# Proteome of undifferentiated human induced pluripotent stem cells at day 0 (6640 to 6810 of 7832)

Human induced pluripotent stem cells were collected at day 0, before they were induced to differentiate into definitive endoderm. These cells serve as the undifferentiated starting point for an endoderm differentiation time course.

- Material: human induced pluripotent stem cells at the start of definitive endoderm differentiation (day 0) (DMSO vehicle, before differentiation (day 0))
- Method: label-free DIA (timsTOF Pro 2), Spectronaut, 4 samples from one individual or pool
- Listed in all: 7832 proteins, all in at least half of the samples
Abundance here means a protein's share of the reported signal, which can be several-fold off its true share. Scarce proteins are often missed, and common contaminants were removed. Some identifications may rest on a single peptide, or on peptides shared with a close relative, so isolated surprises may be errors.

Gene	Protein	Share (ppm)
RMC1	Regulator of MON1-CCZ1 complex	14
ANKRD13A	Ankyrin repeat domain-containing protein 13A	14
HIGD2A	HIG1 domain family member 2A, mitochondrial	14
GMIP	GEM-interacting protein	14
CLDN10	Claudin-10	14
C1orf50	Uncharacterized protein C1orf50	14
PLIN2	Perilipin-2	14
STEAP3	Metalloreductase STEAP3	14
MAGED1	Melanoma-associated antigen D1	14
GKAP1	G kinase-anchoring protein 1	14
EXT1	Exostosin-1	14
ZNF511	Zinc finger protein 511	14
PRKAB1	5'-AMP-activated protein kinase subunit beta-1	14
MFSD1	Lysosomal dipeptide transporter MFSD1	14
POP4	Ribonuclease P protein subunit p29	14
TCN2	Transcobalamin-2	14
XPA	DNA repair protein complementing XP-A cells	14
BMP2K	BMP-2-inducible protein kinase	14
APOBEC3D	DNA dC->dU-editing enzyme APOBEC-3D	14
NF2	Merlin	14
CENPI	Centromere protein I	14
FN3KRP	Ketosamine-3-kinase	14
MTCL2	Microtubule cross-linking factor 2	14
ADPGK	ADP-dependent glucokinase	14
VRK3	Serine/threonine-protein kinase VRK3	14
DTX2	Probable E3 ubiquitin-protein ligase DTX2	14
HLA-DQB1	HLA class II histocompatibility antigen, DQ beta 1 chain	14
CRISPLD1	Cysteine-rich secretory protein LCCL domain-containing 1	14
COMMD10	COMM domain-containing protein 10	14
ASB1	Ankyrin repeat and SOCS box protein 1	14
AFAP1L2	Actin filament-associated protein 1-like 2	14
FBXO5	F-box only protein 5	14
RC3H1	Roquin-1	14
SUMO3	Small ubiquitin-related modifier 3	14
AKR1C3	Aldo-keto reductase family 1 member C3	14
CDK14	Cyclin-dependent kinase 14	14
SESN1	Sestrin-1	14
INTS12	Integrator complex subunit 12	14
TULP3	Tubby-related protein 3	14
MRNIP	MRN complex-interacting protein	14
TAF3	Transcription initiation factor TFIID subunit 3	14
SEZ6L2	Seizure 6-like protein 2	14
PEA15	Astrocytic phosphoprotein PEA-15	14
DIS3L	DIS3-like exonuclease 1	14
APOBEC3F	DNA dC->dU-editing enzyme APOBEC-3F	14
TCHH	Trichohyalin	14
SPRYD7	SPRY domain-containing protein 7	14
LZTR1	Leucine-zipper-like transcriptional regulator 1	14
DAP	Death-associated protein 1	13
ATP11C	Phospholipid-transporting ATPase IG	13
CLNS1A	Methylosome subunit pICln	13
CAMKK1	Calcium/calmodulin-dependent protein kinase kinase 1	13
SFXN4	Sideroflexin-4	13
ATP8A1	Phospholipid-transporting ATPase IA	13
DNAAF10	Dynein axonemal assembly factor 10	13
H2BC14	Histone H2B type 1-M	13
FUT11	GDP-fucose protein O-fucosyltransferase 4	13
GHDC	GH3 domain-containing protein	13
RINT1	RAD50-interacting protein 1	13
ERVMER34-1	Endogenous retroviral envelope protein HEMO	13
RCBTB1	RCC1 and BTB domain-containing protein 1	13
NID2	Nidogen-2	13
LNPEP	Leucyl-cystinyl aminopeptidase	13
ZNF444	Zinc finger protein 444	13
ZNF92	Zinc finger protein 92	13
MYH2	Myosin-2	13
DYNC2I2	Cytoplasmic dynein 2 intermediate chain 2	13
PDPK1	3-phosphoinositide-dependent protein kinase 1	13
PLEKHA8P1/PLEKHA8	Putative protein PLEKHA9	13
PGAP1	GPI inositol-deacylase	13
ZNF146	Zinc finger protein OZF	13
COL5A2	Collagen alpha-2(V) chain	13
TTPAL	Alpha-tocopherol transfer protein-like	13
ARHGAP42	Rho GTPase-activating protein 42	13
TRIT1	tRNA dimethylallyltransferase	13
OSBPL5	Oxysterol-binding protein-related protein 5	13
IGSF1	Immunoglobulin superfamily member 1	13
AKT3	RAC-gamma serine/threonine-protein kinase	13
GGT7	Glutathione hydrolase 7	13
NADK	NAD kinase	13
TEAD3	Transcriptional enhancer factor TEF-5	13
SPP1	Osteopontin	13
SGSM3	Small G protein signaling modulator 3	13
OBI1	ORC ubiquitin ligase 1	13
PARP4	Protein mono-ADP-ribosyltransferase PARP4	13
EEF1AKMT1	EEF1A lysine methyltransferase 1	13
FYN	Tyrosine-protein kinase Fyn	13
TENT4B	Terminal nucleotidyltransferase 4B	13
SESN2	Sestrin-2	13
ITGA3	Integrin alpha-3	13
WDR81	WD repeat-containing protein 81	13
ANPEP	Aminopeptidase N	13
ABL2	Tyrosine-protein kinase ABL2	13
ZNF639	Zinc finger protein 639	13
CPE	Carboxypeptidase E	13
WASHC2C	WASH complex subunit 2C	13
FHDC1	FH2 domain-containing protein 1	13
CAMKV	CaM kinase-like vesicle-associated protein	13
MINK1	Misshapen-like kinase 1	13
TRIM5	Tripartite motif-containing protein 5	13
AEBP2	Zinc finger protein AEBP2	13
RNF149	E3 ubiquitin-protein ligase RNF149	13
DGCR8	Microprocessor complex subunit DGCR8	13
ITPR1	Inositol 1,4,5-trisphosphate-gated calcium channel ITPR1	13
BORCS7	BLOC-1-related complex subunit 7	13
CIAO2B	Cytosolic iron-sulfur assembly component 2B	13
CIR1	Corepressor interacting with RBPJ 1	13
USP22	Ubiquitin carboxyl-terminal hydrolase 22	13
TMEM201	Transmembrane protein 201	13
VGLL4	Transcription cofactor vestigial-like protein 4	13
ULK3	Serine/threonine-protein kinase ULK3	13
TGFBRAP1	Transforming growth factor-beta receptor-associated protein 1	13
LETMD1	LETM1 domain-containing protein 1	13
NBEAL2	Neurobeachin-like protein 2	13
FOXN3	Forkhead box protein N3	13
DNAH7	Dynein axonemal heavy chain 7	13
ULK1	Serine/threonine-protein kinase ULK1	13
TAF1C	TATA box-binding protein-associated factor RNA polymerase I subunit C	13
SLC7A11	Cystine/glutamate transporter	13
AMOT	Angiomotin	13
MAX	Protein max	13
RHOBTB3	Rho-related BTB domain-containing protein 3	13
RASA2	Ras GTPase-activating protein 2	13
ENGASE	Cytosolic endo-beta-N-acetylglucosaminidase	13
LARP1B	La-related protein 1B	13
SLC2A13	Proton myo-inositol cotransporter	13
RTN4RL2	Reticulon-4 receptor-like 2	13
POT1	Protection of telomeres protein 1	13
PRKCQ	Protein kinase C theta type	13
ELP6	Elongator complex protein 6	13
ZBTB24	Zinc finger and BTB domain-containing protein 24	13
VPS13B	Intermembrane lipid transfer protein VPS13B	13
TADA1	Transcriptional adapter 1	13
SLC26A2	Sulfate transporter	13
ETV3	ETS translocation variant 3	13
GCNT1	Beta-1,3-galactosyl-O-glycosyl-glycoprotein beta-1,6-N-acetylglucosaminyltransferase	13
RNASEH2B	Ribonuclease H2 subunit B	13
DUSP6	Dual specificity protein phosphatase 6	13
TMLHE	Trimethyllysine dioxygenase, mitochondrial	13
TRAM2	Translocating chain-associated membrane protein 2	13
EPC1	Enhancer of polycomb homolog 1	13
DNM1	Dynamin-1	13
TIMM8A	Mitochondrial import inner membrane translocase subunit Tim8 A	13
ALKBH3	Alpha-ketoglutarate-dependent dioxygenase alkB homolog 3	13
MON1A	Vacuolar fusion protein MON1 homolog A	13
TIPIN	TIMELESS-interacting protein	13
SARDH	Sarcosine dehydrogenase, mitochondrial	13
BBS1	BBSome complex member BBS1	13
RTN2	Reticulon-2	13
ID1	DNA-binding protein inhibitor ID-1	13
NTAQ1	Protein N-terminal glutamine amidohydrolase	13
KIF1C	Kinesin-like protein KIF1C	13
FBP1	Fructose-1,6-bisphosphatase 1	13
PDE9A	High affinity cGMP-specific 3',5'-cyclic phosphodiesterase 9A	13
TEAD1	Transcriptional enhancer factor TEF-1	13
GXYLT1	Glucoside xylosyltransferase 1	13
C16orf87	UPF0547 protein C16orf87	13
MFSD14A	Hippocampus abundant transcript 1 protein	13
GDAP1L1	Ganglioside-induced differentiation-associated protein 1-like 1	13
FIGN	Fidgetin	13
HDHD3	Haloacid dehalogenase-like hydrolase domain-containing protein 3	13
CDKN2AIPNL	CDKN2AIP N-terminal-like protein	13
EHBP1	EH domain-binding protein 1	13
HS1BP3	HCLS1-binding protein 3	13
C2CD2	C2 domain-containing protein 2	13
TAF1B	TATA box-binding protein-associated factor RNA polymerase I subunit B	13
ADAT3	Probable inactive tRNA-specific adenosine deaminase-like protein 3	13
KHNYN	Protein KHNYN	13
ITFG2	KICSTOR complex protein ITFG2	13
LPAR2	Lysophosphatidic acid receptor 2	13
NPRL3	GATOR1 complex protein NPRL3	13